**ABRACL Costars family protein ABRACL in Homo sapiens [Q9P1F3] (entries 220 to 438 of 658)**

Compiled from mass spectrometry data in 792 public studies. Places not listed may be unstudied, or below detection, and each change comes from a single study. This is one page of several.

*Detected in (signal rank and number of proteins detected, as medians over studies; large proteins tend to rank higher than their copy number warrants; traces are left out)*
EA.hy926 cells	no. 1700 of 7900 (2 studies, 500 to 3000)
HUVEC	no. 1600 of 6500 (5 studies, 650 to 2500)
MOLT-4 cells	no. 1500 of 6100 (1 study)
NCI-H1650 cells	no. 1100 of 3300 (1 study)
NT2-D1 cells	no. 1400 of 4800 (1 study)
HPAF-II cells	no. 1000 of 2700 (1 study)
ML-2 cells	no. 1500 of 5800 (1 study)
CD8+ T cell clones	no. 1100 of 2800 (1 study)
BJ-5ta cells	no. 1600 of 6400 (1 study)
intermediate monocytes	no. 1300 of 4100 (1 study)
coronary artery endothelial cells	no. 1300 of 3900 (4 studies, 1100 to 1400)
skin fibroblasts	no. 1300 of 4400 (7 studies, 280 to 3000)
iPSC-derived neurons	no. 1700 of 6800 (4 studies, 740 to 3900)
A1847 cells	no. 1300 of 4400 (1 study)
Caco-2 cells	no. 1200 of 3600 (6 studies, 110 to 3600)
liver endothelial cells	no. 1900 of 8400 (1 study)
A2780 cells	no. 1800 of 7600 (2 studies, 1700 to 1900)
MM.1S cells	no. 1600 of 5600 (8 studies, middle half 870 to 2400)
internal thoracic artery endothelial cells	no. 1100 of 3000 (1 study)
bronchial epithelial cells (Homo sapiens with Severe acute respiratory syndrome-related coronavirus)	no. 1500 of 5400 (1 study)
mature monocyte-derived dendritic cells	no. 1300 of 3800 (1 study)
Kasumi-1 cells	no. 1500 of 5200 (2 studies, 980 to 2000)
BT-474 cells	no. 1900 of 8000 (2 studies, 910 to 2800)
WaGa cells (Homo sapiens with Merkel cell polyomavirus)	no. 1400 of 4200 (1 study)
colon	no. 1400 of 4400 (5 studies, 470 to 3200)
SK-OV-3 cells	no. 1000 of 2300 (2 studies, 900 to 1100)
KGN cells	no. 1400 of 4100 (3 studies, 690 to 1500)
A431/CCKBR cells	no. 1300 of 3500 (1 study)
diffuse intrinsic pontine glioma cells	no. 1300 of 3800 (1 study)
HCT116 cells	no. 1500 of 4900 (23 studies, middle half 1100 to 2400)
dermal lymphatic endothelial cells	no. 1500 of 4600 (1 study)
HEK293 Flp-In cells	no. 2000 of 8400 (1 study)
OVCAR-8 cells	no. 1400 of 4100 (2 studies, 1400 to 1500)
hippocampal graft (Homo sapiens with Mus musculus)	no. 1900 of 7600 (1 study)
tear fluid and conjunctival cells	no. 730 of 1100 (1 study)
myocardium	no. 1700 of 6000 (1 study)
colon goblet cells	no. 1800 of 6800 (1 study)
ACH-3P cells	no. 1100 of 2600 (1 study)
podocytes	no. 1100 of 2400 (1 study)
Panc-1 cells	no. 1900 of 7200 (4 studies, 1400 to 3600)
dermal fibroblasts	no. 1600 of 5000 (5 studies, 1300 to 2400)
dorsolateral prefrontal cortex	no. 1200 of 2800 (1 study)
cancer-associated fibroblasts	no. 1900 of 6700 (2 studies, 1200 to 2500)
Ewing sarcoma cells	no. 1900 of 7300 (1 study)
glomeruli	no. 980 of 1900 (1 study)
HMC3 cells	no. 2000 of 8100 (2 studies)
OE33 cells	no. 1500 of 4600 (2 studies, 44 to 3000)
SH-SY5Y cells	no. 1900 of 7100 (7 studies, 570 to 4600)
RKO cells	no. 1600 of 5100 (6 studies, 380 to 3500)
skull	no. 1600 of 5100 (1 study)
Hs68 cells	no. 780 of 1200 (1 study)
bronchial epithelial cells	no. 1700 of 5500 (1 study)
OV231 cells	no. 2000 of 7200 (1 study)
infrarenal aorta	no. 1100 of 2300 (1 study)
cerebral organoids	no. 1800 of 6100 (6 studies, 360 to 4700)
MelJuSo cells	no. 1600 of 5000 (2 studies, 1400 to 1900)
SUIT-2 cells	no. 1100 of 2100 (1 study)
glomerulus	no. 1000 of 1800 (2 studies, 940 to 1100)
embryonic stem cells	no. 2100 of 8100 (4 studies, 1500 to 4200)
brain microvascular endothelial cells	no. 1700 of 5100 (4 studies, 580 to 3200)
chronic lymphocytic leukemia cells	no. 1400 of 3600 (2 studies, 1000 to 1800)
H9 embryonic stem cells	no. 1600 of 4600 (1 study)
glioblastoma cells	no. 2000 of 7200 (3 studies, 630 to 4900)
transplanted colon organoids	no. 1600 of 4700 (1 study)
HBEC3-KT cells	no. 1600 of 4600 (1 study)
pancreatic tumor	no. 2200 of 8200 (2 studies, 2000 to 2300)
Capan-2 cells	no. 1100 of 2200 (1 study)
ALL-SIL cells	no. 1400 of 3300 (1 study)
anus	no. 1200 of 2600 (1 study)
WM-266-4 cells	no. 1200 of 2500 (1 study)
MIA PaCa-2 cells	no. 1500 of 3600 (4 studies, 690 to 3700)
KARPAS-45 cells	no. 1400 of 3400 (1 study)
dental pulp stem cells	no. 1600 of 4400 (1 study)
macrophages	no. 1600 of 3900 (1 study)
HT-29 cells	no. 2200 of 7500 (5 studies, 420 to 4400)
metastatic tumor	no. 1100 of 2100 (1 study)
HEK293A cells	no. 1700 of 4400 (1 study)
aortic endothelial cells	no. 2000 of 6100 (2 studies, 1500 to 2400)
gingival fibroblasts (Homo sapiens with Human alphaherpesvirus 1)	no. 1800 of 5200 (1 study)
adipose-derived stem cells	no. 1400 of 3100 (1 study)
low-density neutrophils	no. 1400 of 3200 (1 study)
HSB-2 cells	no. 1500 of 3300 (1 study)
GAMG cells	no. 2100 of 7000 (2 studies, 1300 to 3000)
skin	no. 1600 of 3700 (3 studies, 1200 to 2100)
peripheral blood leukocytes	no. 1600 of 4100 (1 study)
colon mucosa	no. 1600 of 3700 (4 studies, 880 to 2500)
luminal progenitor cells	no. 2000 of 5800 (1 study)
92-1 cells	no. 1400 of 2900 (1 study)
MCF-7 cells	no. 1800 of 4600 (21 studies, middle half 870 to 2100)
liver	no. 1800 of 4700 (13 studies, middle half 1200 to 2000)
A673 cells	no. 2100 of 6300 (1 study)
thyroid	no. 1200 of 2200 (1 study)
Hs 766T cells	no. 1200 of 2100 (1 study)
C1R cells	no. 1300 of 2200 (1 study)
P12-ICHIKAWA cells	no. 1500 of 3300 (1 study)
LOUCY cells	no. 1600 of 3600 (1 study)
endothelial cells	no. 1700 of 4300 (1 study)
intestine	no. 1400 of 2600 (1 study)
kidney	no. 1400 of 2700 (2 studies, 1300 to 1400)
HFF-1 cells (Homo sapiens with Monkeypox virus)	no. 1500 of 3000 (1 study)
high-grade glioma	no. 1800 of 4600 (1 study)
kidney cortex	no. 2100 of 6200 (1 study)
fibroblasts	no. 1800 of 4700 (3 studies, 480 to 3000)
H460 cells	no. 1500 of 3000 (1 study)
A549 cells	no. 2000 of 5400 (14 studies, middle half 1100 to 3300)
primary hepatocytes	no. 1900 of 4900 (3 studies, 740 to 2400)
HAP1 cells	no. 2300 of 7100 (7 studies, 1200 to 6400)
Caki-1 cells	no. 1400 of 2800 (2 studies, 860 to 2000)
MV4-11 cells	no. 2100 of 6000 (5 studies, 560 to 3300)
PC-3 cells	no. 2300 of 6900 (5 studies, 1600 to 3300)
amniotic fluid	no. 1200 of 1800 (1 study)
medulla oblongata	no. 1500 of 2900 (1 study)
stem cell-derived cerebral organoids	no. 2100 of 5600 (1 study)
A375 cells	no. 2000 of 5400 (10 studies, middle half 1100 to 2500)
occipital artery	no. 1800 of 4200 (1 study)
cerebral cortex	no. 2100 of 5500 (2 studies, 1200 to 3000)
cardiac fibroblasts	no. 1800 of 3900 (1 study)
786-O cells	no. 1300 of 2200 (1 study)
RD cells	no. 2500 of 7700 (2 studies, 2200 to 2800)
HSMM-C3 cells	no. 1800 of 4100 (1 study)
occipital cortex	no. 1800 of 3800 (1 study)
HT-1080 cells	no. 1900 of 4200 (3 studies, 1300 to 2900)
Caco-2 cells (Homo sapiens with Severe acute respiratory syndrome coronavirus 2)	no. 2000 of 4900 (3 studies, 1900 to 2200)
MDA-MB-231 cells	no. 1900 of 4100 (15 studies, middle half 1300 to 2500)
white blood cells	no. 1300 of 2100 (2 studies, 260 to 2400)
naive pluripotent stem cells	no. 1900 of 4300 (1 study)
SaOS-2 cells	no. 2400 of 7000 (1 study)
SCaBER cells	no. 2100 of 5400 (1 study)
prostate	no. 2000 of 4700 (2 studies, 1300 to 2700)
cultured cancer cells	no. 2700 of 8300 (1 study)
sperm	no. 2200 of 5300 (2 studies, 430 to 3900)
esophagus	no. 2000 of 4700 (2 studies, 1700 to 2400)
trophoblast stem cells	no. 2000 of 4400 (1 study)
carotid artery	no. 1400 of 2200 (1 study)
CFPAC-1 cells	no. 1400 of 2100 (1 study)
CCRF-CEM cells	no. 1800 of 3600 (1 study)
PNT1A cells	no. 2200 of 5300 (1 study)
NCI-H2030 cells	no. 2200 of 5000 (1 study)
appendix	no. 1400 of 2000 (1 study)
RC-K8 cells	no. 2700 of 7800 (1 study)
iPSC-derived cardiac cells	no. 2500 of 6800 (1 study)
JHOC-5 cells	no. 2600 of 6900 (2 studies, 2100 to 3000)
frontal cortex	no. 2000 of 3900 (4 studies, 1400 to 3300)
left ventricle	no. 2400 of 5600 (4 studies, 1500 to 3400)
uterine fluid	no. 1600 of 2400 (1 study)
hepatocytes	no. 2000 of 3800 (4 studies, 1200 to 2500)
Calu-3 cells (Homo sapiens with Severe acute respiratory syndrome coronavirus 2)	no. 2500 of 5800 (2 studies, 1000 to 3900)
paraganglioma	no. 1900 of 3500 (1 study)
iPS cells	no. 2000 of 3800 (4 studies, 1300 to 2200)
myoblasts	no. 1900 of 3400 (1 study)
lung tumor	no. 2400 of 5700 (4 studies, 1500 to 4800)
lung	no. 2100 of 4000 (8 studies, middle half 1600 to 2500)
MUTZ-3 cells	no. 2100 of 4200 (1 study)
urothelial tumor cells	no. 2000 of 3700 (1 study)
MCF7-TR cells	no. 1800 of 3100 (1 study)
coronary artery smooth muscle cells	no. 2000 of 3800 (1 study)
AsPC-1 cells	no. 2700 of 6700 (1 study)
premotor cortex	no. 2000 of 3700 (1 study)
MOLT-16 cells	no. 1900 of 3400 (1 study)
HepG2 cells	no. 2800 of 7200 (6 studies, 1000 to 4300)
pancreatic cancer cells	no. 2600 of 6300 (3 studies, 2400 to 3100)
NCI-H660 cells	no. 3200 of 9500 (1 study)
liver sinusoidal endothelial cells	no. 2800 of 6800 (1 study)
Tig120 fibroblasts	no. 2000 of 3500 (1 study)
embryoid bodies	no. 2900 of 7200 (1 study)
aortic smooth muscle cells	no. 2400 of 5300 (1 study)
bone marrow plasma cells	no. 2100 of 3900 (1 study)
dermal microvascular endothelial cells	no. 2800 of 6700 (2 studies, 2000 to 3500)
LNCaP cells	no. 3000 of 7700 (2 studies, 2500 to 3400)
H4 cells	no. 2400 of 5100 (1 study)
acute myeloid leukemia cells	no. 2200 of 4300 (1 study)
HPB-ALL cells	no. 2000 of 3200 (1 study)
cerebellum	no. 2200 of 3900 (1 study)
epidermis	no. 1800 of 2600 (1 study)
MNT-1 cells	no. 2100 of 3600 (1 study)
myoblasts (Homo sapiens with Zika virus)	no. 2000 of 3300 (1 study)
right atrium	no. 2500 of 5300 (1 study)
brainstem organoids	no. 1900 of 3000 (1 study)
OE19 cells	no. 2000 of 3200 (1 study)
lymphoblastoid cells	no. 2100 of 3600 (2 studies, 1200 to 3100)
lung microvascular endothelial cells	no. 2400 of 4600 (1 study)
MO3.13 cells	no. 2000 of 3200 (1 study)
H226 cells	no. 2000 of 3100 (1 study)
LS1034 cells	no. 3200 of 7900 (1 study)
U1 cells (Homo sapiens with Human immunodeficiency virus 1)	no. 2900 of 6400 (1 study)
SW480 and SW620 cells	no. 2200 of 3700 (1 study)
PEER cells	no. 2200 of 3400 (1 study)
THP-1 macrophages (Homo sapiens with Vaccinia virus)	no. 3200 of 7200 (1 study)
kidney tubules	no. 2600 of 5000 (1 study)
skin tumor	no. 3000 of 6500 (1 study)
HFFF-TERT fibroblasts	no. 2800 of 5700 (1 study)
left atrium	no. 2700 of 5300 (1 study)
low-grade serous ovarian cancer cells	no. 2200 of 3400 (1 study)
mesenchymal stem cells	no. 2800 of 5400 (2 studies, 1300 to 4400)
SK-N-BE(2) cells	no. 3000 of 6000 (1 study)
A431 cells	no. 3000 of 6200 (4 studies, 670 to 5300)
urinary bladder	no. 2700 of 4600 (1 study)
DKFZ-BT40 cells	no. 3000 of 5600 (1 study)
RPMI 8226 cells	no. 2800 of 4900 (1 study)
SQ20B cells	no. 2200 of 3200 (1 study)
cancer cell lines	no. 3200 of 6600 (1 study)
fibroblasts (Homo sapiens with human cytomegalovirus)	no. 3200 of 6600 (1 study)
choroid plexus organoids	no. 3200 of 6300 (1 study)
KURAMOCHI cells	no. 2900 of 5100 (1 study)
U-87 MG cells	no. 3500 of 7400 (1 study)
urothelial tumoroids	no. 2500 of 3800 (1 study)
U2OS cells	no. 3000 of 5400 (9 studies, middle half 2200 to 3300)
ileum	no. 2400 of 3500 (1 study)
gastric cancer cell lines	no. 3500 of 7500 (1 study)
articular chondrocytes	no. 3500 of 7200 (1 study)
KMS-34 cells	no. 2800 of 4700 (1 study)
hippocampus	no. 2700 of 4200 (3 studies, 780 to 3500)
BT40 cells	no. 2900 of 4600 (1 study)
HFFF-TERT fibroblasts (Homo sapiens with Vaccinia virus)	no. 3200 of 5800 (1 study)
H1299 cells	no. 3300 of 5900 (2 studies, 1500 to 5100)
Burkitt lymphoma tumor	no. 3000 of 4900 (1 study)
HaCaT cells (Homo sapiens with Human alphaherpesvirus 1)	no. 3500 of 6600 (1 study)
PEO1 cells	no. 3400 of 6300 (1 study)
GP2d cells	no. 3400 of 6200 (1 study)